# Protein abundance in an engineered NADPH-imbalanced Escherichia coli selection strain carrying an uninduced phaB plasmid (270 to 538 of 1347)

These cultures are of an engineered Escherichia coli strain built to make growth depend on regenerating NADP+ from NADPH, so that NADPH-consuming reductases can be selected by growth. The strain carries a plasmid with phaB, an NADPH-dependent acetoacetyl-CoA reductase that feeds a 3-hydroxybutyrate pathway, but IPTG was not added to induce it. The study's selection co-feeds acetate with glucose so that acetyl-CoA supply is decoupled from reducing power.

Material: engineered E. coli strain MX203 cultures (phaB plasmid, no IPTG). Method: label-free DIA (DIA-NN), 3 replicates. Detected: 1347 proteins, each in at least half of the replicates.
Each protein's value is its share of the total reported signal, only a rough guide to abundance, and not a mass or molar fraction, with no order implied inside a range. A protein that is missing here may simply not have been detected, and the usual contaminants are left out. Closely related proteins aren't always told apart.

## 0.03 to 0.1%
• accC
• accD
• ackA
• acrB
• acs
• acuI
• alaC
• ansA
• argI
• argS
• aroA
• aroG
• aroL
• artI
• artJ
• astC
• atpF
• atpG
• atpH
• bamB
• bamC
• bcp
• bioD1
• btuE
• carA
• chrR
• clpA
• clpP
• clpX
• cmk
• copA
• cpxR
• curA
• cydA
• dacA
• dacC
• dcp
• dcyD
• degP
• degQ
• deoA
• deoD
• dhaK
• dsbA
• eda
• efp
• fabD
• fabH
• ffh
• fklB
• fldA
• folD
• folE
• fre
• ftsY
• galF
• galU
• glf
• glgB
• glgC
• glmM
• glnG
• glnS
• gltX
• glyQ
• gmhA
• grpE
• gshB
• gsiB
• gstA
• hcxB
• hdhA
• hemB
• hemY
• hflC
• hflK
• hfq
• hisB
• hisD
• hisG
• hisS
• hldE
• hpf
• ihfB
• ilvH
• infC
• ivy
• kdsA
• lamB
• lepA
• leuB
• leuD
• lolB
• lpp
• lptB
• lptD
• ltaE
• luxS
• maeA
• maeB
• manZ
• map
• mdoG
• metAS
• metB
• metF
• metH
• metL
• mfd
• mlaC
• moaB
• mscS
• msyB
• mtlA
• mtlD
• nadB
• nuoG
• nusG
• ompR
• otsA
• otsB
• panC
• pdxB
• pdxH
• pepA
• pepP
• pgl
• pgm
• pheA
• phoP
• pliG
• plsB
• pmbA
• potD
• ppiD
• ppk
• prfB
• proA
• psd
• pspA
• ptsH
• ptsP
• purB
• purC
• purH
• purT
• pyrB
• pyrC
• pyrG
• rbsB
• rhlB
• ridA
• rmf
• rnb
• rnr
• rodZ
• rpmA
• rpmC
• rpmD
• rpmF
• rpoD
• rpsO
• rpsP
• rpsQ
• rpsT
• rraA
• rsmH
• rutB
• rutC
• secD
• seqA
• slp
• slt
• slyB
• slyD
• speA
• spy
• surA
• thiB
• thiC
• thiD
• thrA
• thrC
• tolB
• topA
• treA
• trpS
• trxB
• tyrB
• tyrS
• ugd
• upp
• uspE
• uspG
• uvrA
• wza
• yahK
• yajO
• yajQ
• ybeZ
• ybgI
• ybiB
• ybjP
• ycaC
• ycbX
• yccJ
• ycfP
• yciO
• ydbK
• ydfG
• ydfZ
• ydgH
• ydiJ
• ydjA
• yehZ
• yfbU
• yfcH
• yfgM
• yfhM
• yfiF
• ygfZ
• yggE
• ygiN
• ygiW
• yhbO
• yibF
• yicC
• ykgM
• ynhG
• yqjD
• ysgA
• zapB
• zapG

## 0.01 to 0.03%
• adhP
• ahpF
• aroK
• bamD
• bglA
• cra
• cyoA
• cyoB
• dapA
• der
• glcF
• greA
• hemX
• ispG
• lpoA
• metN
• murE
• nuoF
• pdxI
• pntB
• polA
• ppiB
• recA
• ribE
• rplW
• rpmG
• rpoZ
• ssb
• tmaR
• uvrB
• wzzB
• yaeH
• yajC
• ydeI
• yghU
• yniA